Homo sapiens MED24 Mediator of RNA polymerase II transcription subunit 24 [O75448] (entries 1 to 190 of 381)

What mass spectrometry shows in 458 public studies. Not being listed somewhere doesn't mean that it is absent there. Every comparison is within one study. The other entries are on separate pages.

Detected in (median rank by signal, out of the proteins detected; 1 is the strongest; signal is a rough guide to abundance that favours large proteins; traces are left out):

kidney organoids | no. 740 of 4200 (1 study)
soleus muscle | no. 1000 of 5800 (1 study)
RCC4 cells | no. 1200 of 6300 (1 study)
cultured breast cell line | no. 1300 of 6900 (1 study)
placental villi | no. 890 of 3200 (1 study)
D283 Med cells | no. 1700 of 9600 (1 study)
MelJuSo cells | no. 1500 of 6700 (1 study)
JJN-3 cells | no. 1800 of 8400 (1 study)
BT-474 cells | no. 1500 of 6100 (3 studies, 910 to 2500)
cancer cell lines | no. 1600 of 6600 (1 study)
NCI-H929 cells | no. 1900 of 8500 (1 study)
KYSE-270 cells | no. 1900 of 8300 (1 study)
MFM223 and MDA-MB-231 cells | no. 1800 of 6900 (1 study)
OE33 cells | no. 1600 of 5500 (1 study)
MDA-MB-231-LM2 cells | no. 1700 of 5600 (1 study)
TIG-3 cells | no. 1800 of 6700 (1 study)
T-ALL cells | no. 2000 of 7500 (1 study)
SK-BR-3 cells | no. 1800 of 5600 (1 study)
cervical squamous cell carcinoma cells | no. 1900 of 6300 (1 study)
K029A cells | no. 2000 of 6600 (1 study)
MCF7 and T47D cells | no. 2100 of 7400 (1 study)
N/TERT-1 keratinocytes | no. 2000 of 6900 (1 study)
urothelial cells (Homo sapiens with BK polyomavirus) | no. 2300 of 7500 (1 study)
NALM-6 cells | no. 2500 of 8100 (1 study)
HCCLM3 cells | no. 2100 of 5800 (1 study)
SU.86.86 cells | no. 2400 of 7900 (1 study)
LM2 cells | no. 2400 of 7400 (1 study)
COR-L24 cells | no. 2500 of 8500 (1 study)
SW1463 cells | no. 2600 of 8600 (1 study)
cancer-associated fibroblasts | no. 2200 of 6400 (1 study)
urothelial cells | no. 2400 of 7500 (1 study)
BT-20 cells | no. 2500 of 8100 (1 study)
OVCAR-8 cells | no. 2200 of 6300 (2 studies, 1500 to 2900)
iPSC-derived neuronal cells | no. 2500 of 7600 (1 study)
RC-K8 cells | no. 2500 of 7800 (1 study)
T-REx-293 cells | no. 2800 of 8900 (1 study)
TEX cells | no. 2500 of 6800 (1 study)
fibroblasts (Homo sapiens with human cytomegalovirus) | no. 2400 of 6600 (1 study)
HMC3 cells | no. 2700 of 8100 (2 studies, 2300 to 3200)
NCI-H660 cells | no. 3000 of 9500 (1 study)
PSN1 cells | no. 2900 of 8900 (1 study)
Ewing sarcoma xenograft tumors (Homo sapiens with Mus musculus) | no. 2300 of 5600 (1 study)
PeTa cells | no. 1900 of 3700 (1 study)
THP-1 macrophages (Homo sapiens with Vaccinia virus) | no. 2700 of 7200 (1 study)
U2OS cells | no. 2800 of 7400 (9 studies, middle half 2300 to 3300)
low-grade serous ovarian cancer cells | no. 1900 of 3400 (1 study)
HT-1080 cells | no. 3000 of 8500 (2 studies, 2900 to 3100)
KM12 cells | no. 2700 of 6700 (1 study)
U937 cells | no. 2700 of 6800 (2 studies, 2400 to 3000)
pancreatic cancer cells | no. 2600 of 6300 (3 studies, 2000 to 3600)
dermal microvascular endothelial cells | no. 2700 of 6500 (1 study)
renal proximal tubular epithelial cells (Homo sapiens with BK polyomavirus) | no. 2900 of 7500 (1 study)
DAOY cells | no. 2800 of 7000 (1 study)
A673 cells | no. 2700 of 6300 (1 study)
skeletal muscle fibers | no. 1900 of 3200 (1 study)
SUM159PT cells | no. 2700 of 6400 (3 studies, 1800 to 4700)
fibroblasts (Homo sapiens with Human betaherpesvirus 5) | no. 2800 of 6900 (1 study)
HL-60 cells | no. 2600 of 5600 (2 studies)
ARPE-19 cells | no. 3100 of 8300 (1 study)
NCI-H1568 cells | no. 2900 of 7200 (1 study)
HFFF-TERT fibroblasts (Homo sapiens with Human betaherpesvirus 5) | no. 2900 of 7000 (2 studies, 2700 to 3200)
fibroblasts | no. 2900 of 7000 (4 studies, 1900 to 3500)
NB1 cells | no. 3200 of 8300 (2 studies, 2700 to 3700)
WaGa cells (Homo sapiens with Merkel cell polyomavirus) | no. 2300 of 4200 (1 study)
iPS cells | no. 3000 of 7100 (2 studies, 2900 to 3000)
LS1034 cells | no. 3200 of 7900 (1 study)
Flp-In 293 cells | no. 3100 of 7700 (1 study)
OCI-Ly1 cells | no. 3200 of 7900 (1 study)
NCI-H292 cells | no. 2800 of 6000 (1 study)
iPSC-derived neurons | no. 3100 of 7500 (4 studies, 1400 to 4300)
foreskin fibroblasts | no. 3400 of 9000 (1 study)
H1792 cells | no. 1900 of 2900 (1 study)
embryonic stem cells | no. 3100 of 7200 (5 studies, 2500 to 4900)
prostate tumor orthograft (Homo sapiens with Mus musculus) | no. 2000 of 3100 (1 study)
1321N1 cells | no. 3800 of 11000 (1 study)
lymphoma cell lines | no. 3500 of 9100 (1 study)
iPSC-derived neural cells | no. 3300 of 8300 (1 study)
iPSC-derived astrocytes | no. 3000 of 6800 (2 studies, 1300 to 4700)
MOLT-4 cells | no. 2700 of 5600 (2 studies, 2500 to 3000)
fibroblasts (Homo sapiens with Murine respirovirus) | no. 3200 of 7300 (1 study)
HaCaT cells | no. 3400 of 8400 (3 studies, 3200 to 4500)
HT-29 cells | no. 3400 of 8300 (4 studies, 2800 to 4500)
BxPC-3 cells | no. 2100 of 3400 (2 studies, 2100 to 2200)
LS180 cells | no. 3900 of 11000 (1 study)
T47D cells | no. 2800 of 5700 (2 studies, 1600 to 4000)
cultured cancer cells | no. 3400 of 8300 (1 study)
DLD-1 cells | no. 3300 of 7800 (4 studies, 1700 to 4900)
renal proximal tubular epithelial cells | no. 3300 of 7500 (1 study)
umbilical vein endothelial cells | no. 2900 of 5900 (2 studies, 2300 to 3500)
HEK293 Flp-In cells | no. 3500 of 8400 (1 study)
GP2d cells | no. 3000 of 6200 (1 study)
SaOS-2 cells | no. 3200 of 7000 (1 study)
SNU-C5 cells (Homo sapiens with Escherichia coli) | no. 3600 of 9100 (1 study)
HAP1 cells | no. 3200 of 7100 (10 studies, middle half 2900 to 3300)
Huh7 cells (Homo sapiens with SARS coronavirus) | no. 3000 of 6500 (1 study)
tumor pericytes | no. 2800 of 5600 (1 study)
MDA-MB-231 cells | no. 3000 of 6200 (11 studies, middle half 2600 to 3900)
LS174T cells | no. 2900 of 6000 (1 study)
U1 cells (Homo sapiens with Human immunodeficiency virus 1) | no. 3100 of 6400 (1 study)
MKL-1 cells (Homo sapiens with Merkel cell polyomavirus) | no. 2400 of 3900 (1 study)
TT cells | no. 3400 of 8100 (1 study)
EA.hy926 cells | no. 3400 of 7900 (2 studies, 2500 to 4300)
Huh7 cells (Homo sapiens with MERS coronavirus) | no. 3200 of 6900 (1 study)
prostate cancer cells | no. 3800 of 9600 (1 study)
ovarian tumor | no. 3700 of 8900 (1 study)
trophectoderm-like cells | no. 3600 of 8600 (1 study)
PNT1A cells | no. 2800 of 5300 (1 study)
T24 cells | no. 3400 of 7700 (2 studies, 3200 to 3600)
SEM cells | no. 3500 of 8100 (1 study)
MIA PaCa-2 cells | no. 3300 of 6900 (4 studies, 1900 to 4300)
OVCAR-3 cells | no. 3700 of 8700 (2 studies, 3400 to 3900)
medulloblastoma | no. 3500 of 7700 (2 studies, 3300 to 3600)
KBM-7 cells | no. 3400 of 7500 (1 study)
VCaP cells | no. 3100 of 6300 (2 studies, 2700 to 3600)
HCT116 cells | no. 3300 of 6700 (16 studies, middle half 3000 to 3600)
peripheral blood leukemia cells | no. 3000 of 5600 (3 studies, 2600 to 3000)
medulloblastoma tumor | no. 3600 of 8300 (1 study)
MCF-7 cells | no. 3200 of 6500 (16 studies, middle half 2800 to 4000)
SNU-C5 cells | no. 3600 of 8000 (1 study)
HEK293 cells | no. 3400 of 7100 (26 studies, middle half 2800 to 4100)
Ramos cells | no. 3300 of 6600 (1 study)
SK-N-BE(2) cells (Homo sapiens with Human alphaherpesvirus 3) | no. 3000 of 5600 (1 study)
HLE-B3 cells | no. 2700 of 4600 (1 study)
293T cells (Homo sapiens with Severe acute respiratory syndrome coronavirus 2) | no. 3500 of 7600 (1 study)
iPSC-derived cardiomyocytes | no. 3700 of 8600 (2 studies, 3200 to 4300)
neural stem cells | no. 3700 of 8400 (2 studies, 3200 to 4200)
293T cells | no. 3500 of 7600 (1 study)
Panc 10.05 cells | no. 3000 of 5500 (1 study)
HEK293A cells | no. 2700 of 4400 (1 study)
Huh7 cells (Homo sapiens with Severe acute respiratory syndrome coronavirus 2) | no. 3500 of 7600 (1 study)
AML blasts | no. 3100 of 5800 (2 studies, 2800 to 3400)
SW480 cells | no. 3400 of 6900 (7 studies, 2900 to 4100)
MV4-11 cells | no. 3400 of 7000 (4 studies, 2900 to 4100)
lung microvascular endothelial cells | no. 2800 of 4600 (1 study)
HFFF-TERT fibroblasts (Homo sapiens with human cytomegalovirus) | no. 3100 of 5800 (1 study)
Huh7 cells | no. 3600 of 7500 (8 studies, middle half 3000 to 4200)
LNCaP AI cells | no. 3400 of 6700 (1 study)
SK-N-BE(2) cells | no. 3400 of 6600 (2 studies, 2900 to 4000)
HEK293T cells | no. 3600 of 7200 (18 studies, middle half 3300 to 3900)
RH36 cells | no. 2800 of 4300 (1 study)
lentoid bodies | no. 4000 of 8700 (1 study)
HFFF2 cells (Homo sapiens with Human betaherpesvirus 5) | no. 3500 of 6800 (1 study)
MM.1S cells | no. 3600 of 7000 (3 studies, 1800 to 3700)
SW620 cells | no. 3500 of 6800 (3 studies, 3000 to 4200)
peripheral blood AML blasts | no. 3200 of 5500 (1 study)
Jurkat cells | no. 3600 of 6800 (11 studies, middle half 3100 to 4300)
organotypic epidermis | no. 3500 of 6700 (1 study)
K562 cells | no. 3600 of 7000 (15 studies, middle half 2800 to 4000)
THP-1 cells | no. 3300 of 5900 (5 studies, 1600 to 4500)
CD34+ hematopoietic stem/progenitor cells | no. 3600 of 7000 (1 study)
LP-1 cells | no. 3900 of 8100 (1 study)
HepG2 cells | no. 3900 of 7800 (11 studies, middle half 3100 to 4600)
Flp-In T-REx 293 cells | no. 4000 of 8300 (1 study)
KM12C cells | no. 3600 of 6800 (1 study)
LX-2 cells | no. 3700 of 7300 (2 studies, 3700 to 3800)
A549 cells (Homo sapiens with Human adenovirus C serotype 5) | no. 3300 of 5600 (1 study)
testis | no. 3300 of 5700 (1 study)
SH-SY5Y cells | no. 4000 of 8400 (7 studies, 3100 to 4600)
Hs 578T cells | no. 3300 of 5500 (1 study)
kidney tubular epithelial cells | no. 4200 of 9200 (1 study)
pancreatic tumor | no. 3900 of 7600 (1 study)
iPSC-derived cardiomyocyte differentiation culture | no. 2900 of 4400 (1 study)
SKOV3-IP1 cells | no. 3500 of 6300 (1 study)
A375 cells | no. 3500 of 6100 (9 studies, middle half 2800 to 3800)
LNCaP cells | no. 3600 of 6600 (3 studies, 3300 to 4600)
RKO cells | no. 3800 of 7000 (5 studies, 2500 to 4400)
melanoma cells | no. 3900 of 7400 (1 study)
A549 cells | no. 3900 of 7500 (13 studies, middle half 3700 to 4500)
KM12SM cells | no. 3700 of 6700 (1 study)
H9 embryonic stem cells | no. 3000 of 4600 (1 study)
SK-MEL-28 cells | no. 4700 of 11000 (1 study)
LM3 cells | no. 3300 of 5300 (1 study)
colon organoids | no. 3900 of 7500 (1 study)
SW1990 cells | no. 3800 of 7000 (1 study)
telencephalic organoids | no. 3500 of 5900 (1 study)
liver sinusoidal endothelial cells | no. 3700 of 6800 (1 study)
22Rv1 cells | no. 3300 of 5200 (5 studies, 2000 to 3800)
cardiac organoids | no. 3700 of 6600 (1 study)
CD8+ CAR-T cells | no. 3600 of 6400 (1 study)
neural progenitor cells | no. 3700 of 6700 (2 studies, 3500 to 4000)
OPM-2 cells | no. 4100 of 8100 (1 study)
1BR3-hTERT cells | no. 3900 of 7400 (1 study)
HaCaT cells (Homo sapiens with Human alphaherpesvirus 1) | no. 3500 of 5800 (1 study)
SNU-423 cells | no. 3700 of 6600 (1 study)
intestinal epithelial cell monolayers | no. 3400 of 5500 (1 study)
HPAC cells | no. 3600 of 6100 (1 study)
KM12L4a cells | no. 3500 of 5600 (1 study)
glioblastoma cells | no. 4300 of 8700 (2 studies, 2200 to 6400)
Kasumi-1 cells | no. 3100 of 4500 (3 studies, 2600 to 4100)
PANC-1 cells | no. 3900 of 7200 (4 studies, 2200 to 4700)